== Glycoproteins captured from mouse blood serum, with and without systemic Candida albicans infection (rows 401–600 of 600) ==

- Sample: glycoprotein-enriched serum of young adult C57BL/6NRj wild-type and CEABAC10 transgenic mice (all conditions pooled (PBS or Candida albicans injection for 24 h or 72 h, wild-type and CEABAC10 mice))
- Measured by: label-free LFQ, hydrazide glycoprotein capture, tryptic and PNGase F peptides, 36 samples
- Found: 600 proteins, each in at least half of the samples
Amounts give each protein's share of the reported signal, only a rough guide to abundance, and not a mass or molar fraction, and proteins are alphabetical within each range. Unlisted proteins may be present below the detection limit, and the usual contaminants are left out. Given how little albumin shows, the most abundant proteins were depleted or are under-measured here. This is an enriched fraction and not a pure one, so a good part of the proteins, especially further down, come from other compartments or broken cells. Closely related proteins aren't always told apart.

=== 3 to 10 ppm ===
- Angpt2	known location: secreted
- Apoa2	known location: secreted
- Arhgdia	known location: cytoplasm
- Arpc4	known location: cytoplasm and cytoskeleton
- B2m	known location: secreted
- Bgn	known location: secreted and extracellular space
- Bpifb9a	known location: secreted
- Cd109	known location: cell membrane
- Cdh1	known location: cell junction and adherens junction
- Clec3b	known location: secreted
- Cltc	known location: cytoplasmic vesicle membrane and membrane
- Csf1	known location: cell membrane and secreted
- Ctss	known location: lysosome and secreted
- Ctsz	known location: lysosome
- Dbi	known location: endoplasmic reticulum and Golgi
- Dsg2	known location: cell membrane and cell junction
- Eef2	known location: cytoplasm and nucleus
- Ephx2	known location: cytoplasm and peroxisome
- Fam20c	known location: Golgi and secreted
- Fbn1	known location: secreted and extracellular space
- Fbp1
- Flna	known location: cytoplasm and cell cortex
- Ganab	known location: endoplasmic reticulum and Golgi
- Glul	known location: cytoplasm and cytosol
- Gnmt	known location: cytoplasm
- Got1	known location: cytoplasm
- Gp9	known location: membrane
- Gsta3	known location: cytoplasm
- Hgd
- Hpse	known location: lysosome and secreted
- Hyal1	known location: secreted and lysosome
- Hyou1	known location: endoplasmic reticulum
- Ifi30	known location: secreted and lysosome
- Ighv3-6
- Il2rg	known location: cell membrane and cell surface
- Inmt	known location: cytoplasm
- Itgal	known location: cell membrane
- Ly86	known location: secreted and extracellular space
- Man2a1	known location: Golgi
- Manba	known location: lysosome
- Mmp2	known location: secreted and extracellular space
- Mup1/Mup18/Mup6/…	known location: secreted
- Ogn	known location: secreted and extracellular space
- Ig kappa chain V-VI region NQ2-6.1 (P04945)
- Pebp1	known location: cytoplasm
- Pgam1
- Pgd	known location: cytoplasm
- Pkhd1l1	known location: membrane and cell projection
- Plaur	known location: cell membrane and secreted
- Plbd2	known location: lysosome
- Plod1	known location: rough endoplasmic reticulum membrane
- Ptprc	known location: cell membrane and membrane raft
- Ptprf	known location: membrane
- Rac1/Rac3	known location: cell membrane and melanosome
- Ran	known location: nucleus and cytoplasm
- Rbp4	known location: secreted
- Smpd1	known location: lysosome and lipid droplet
- Sypl1	known location: cytoplasmic vesicle membrane and melanosome
- Tfpi	known location: secreted
- Tpi1	known location: cytoplasm
- Xdh	known location: cytoplasm and peroxisome

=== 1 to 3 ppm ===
- Acly	known location: cytoplasm and cytosol
- Adk	known location: nucleus and cytoplasm
- Akr1b1	known location: cytoplasm
- Aldh2	known location: mitochondrion
- Aldh8a1	known location: cytoplasm
- Aldh9a1	known location: cytoplasm and cytosol
- Alpl	known location: cell membrane and extracellular vesicle membrane
- Amy2a5	known location: secreted and extracellular space
- Arf3/Arf1/Arf5/…	known location: Golgi and cytoplasm
- Arg1	known location: cytoplasm and cytoplasmic granule
- Arsg	known location: lysosome
- Asl
- Aspn	known location: secreted and extracellular space
- Atic	known location: cytoplasm and cytosol
- Atrn	known location: cell membrane
- Axl	known location: cell membrane
- B3GNT2	known location: Golgi
- Calr	known location: endoplasmic reticulum and cytoplasm
- Calu	known location: endoplasmic reticulum and Golgi
- Cap1	known location: cell membrane
- Cd93	known location: cell membrane
- Cdh17	known location: cell membrane
- Chst12	known location: Golgi
- Clca3a1	known location: cell membrane
- Clec11a	known location: cytoplasm and secreted
- Clic1	known location: nucleus and cytoplasm
- Colec11	known location: secreted
- Ctla2a	known location: secreted
- Ctrb1	known location: secreted and extracellular space
- Dars1	known location: cytoplasm
- Ece1	known location: cell membrane
- Eno3	known location: cytoplasm
- Enpp2	known location: secreted
- Ext2	known location: Golgi and endoplasmic reticulum
- Extl2	known location: endoplasmic reticulum
- Ezr	known location: apical cell membrane and cell projection
- F13a1	known location: cytoplasm and secreted
- Fah
- Fmod	known location: secreted and extracellular space
- Fstl1	known location: secreted
- Fuca1	known location: lysosome
- Gcnt2	known location: Golgi
- Gda
- Gdi2	known location: cytoplasm and membrane
- Ghr	known location: cell membrane and secreted
- Glo1
- Gltpd2
- Gpi	known location: cytoplasm and secreted
- Hexa	known location: lysosome
- Hsp90aa1	known location: nucleus and cytoplasm
- Hsp90ab1	known location: cytoplasm and melanosome
- Hspa4	known location: cytoplasm
- Hspa5	known location: endoplasmic reticulum and melanosome
- Idh1	known location: cytoplasm and cytosol
- Ihh	known location: cell membrane and endoplasmic reticulum
- Itga3	known location: cell membrane and cell projection
- Itga4	known location: membrane
- Kdr	known location: cell junction and endoplasmic reticulum
- Lap3	known location: cytoplasm
- Lcp1	known location: cytoplasm and cytoskeleton
- Ldhb	known location: cytoplasm and mitochondrion
- Mat1a
- Mmp19	known location: cell membrane and secreted
- Myrf	known location: endoplasmic reticulum and nucleus
- Nrcam	known location: cell membrane and cell projection
- Orm3	known location: secreted
- Ig kappa chain V-III region PC 7183 (P01666)
- Ig lambda-1 chain C region (P01843)
- Pcdh12	known location: cell membrane and cell junction
- Pcsk9	known location: cytoplasm and secreted
- Pdia3	known location: endoplasmic reticulum and melanosome
- Pgam2
- Pgm1	known location: cytoplasm
- Pla1a	known location: secreted
- Pnp	known location: cytoplasm
- Psma2	known location: cytoplasm and nucleus
- Psmb2	known location: cytoplasm and nucleus
- Psmb4	known location: cytoplasm and nucleus
- Psmb8	known location: cytoplasm and nucleus
- Pygl	known location: cytoplasm and cytosol
- Samhd1	known location: nucleus and chromosome
- Scg3	known location: cytoplasmic vesicle and secretory vesicle
- Serpina3b	known location: secreted
- Serpinb6	known location: cytoplasm
- Spint1	known location: secreted and cytoplasm
- Spon1	known location: secreted and extracellular space
- Spp1	known location: secreted
- Tagln2
- Tcn2	known location: secreted
- Tuba1c/Tuba8	known location: cytoplasm and cytoskeleton
- Uba1	known location: cytoplasm and mitochondrion
- Vcan	known location: secreted and extracellular space
- Vcp	known location: cytoplasm and cytosol

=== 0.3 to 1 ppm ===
- Aco1	known location: cytoplasm and cytosol
- Acss2	known location: cytoplasm and cytosol
- Actn4	known location: nucleus and cytoplasm
- Adh5	known location: cytoplasm
- Adsl
- Aldh7a1	known location: cytoplasm and cytosol
- Boc	known location: membrane
- C1qtnf3	known location: secreted
- Cand1	known location: cytoplasm and nucleus
- Cd48	known location: cell membrane and membrane raft
- Cdc42	known location: cell membrane and midbody
- Cfl1	known location: nucleus and cytoplasm
- Chl1	known location: cell membrane and secreted
- Col3a1	known location: secreted and extracellular space
- Colgalt1	known location: endoplasmic reticulum
- Cotl1	known location: cytoplasm and cytoskeleton
- Cps1	known location: mitochondrion and nucleus
- Cth	known location: cytoplasm
- Ext1	known location: Golgi and endoplasmic reticulum
- Flnb	known location: cytoplasm and cell cortex
- Gpd1	known location: cytoplasm
- Haao	known location: cytoplasm and cytosol
- Hint1	known location: cytoplasm and nucleus
- Isg15	known location: cytoplasm and secreted
- Lta4h	known location: cytoplasm
- Man2b2	known location: secreted
- Mif	known location: secreted and cytoplasm
- Mstn	known location: secreted
- Naga	known location: lysosome
- Nid1	known location: secreted and extracellular space
- Nucb1	known location: Golgi and cytoplasm
- Oit3	known location: nucleus
- Pah
- Park7	known location: cell membrane and cytoplasm
- Pfkm	known location: cytoplasm and cell projection
- Psmb3	known location: cytoplasm and nucleus
- Psmb5	known location: cytoplasm and nucleus
- Psmb6	known location: cytoplasm and nucleus
- Qdpr
- Rnpep	known location: secreted
- Sec23a	known location: cytoplasmic vesicle and copii-coated vesicle membrane
- Serpinb1a	known location: secreted and cytoplasm
- Shmt1	known location: cytoplasm
- Tubb1	known location: cytoplasm and cytoskeleton

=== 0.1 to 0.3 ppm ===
- Fgb	known location: secreted
- Msn	known location: cell membrane and cytoplasm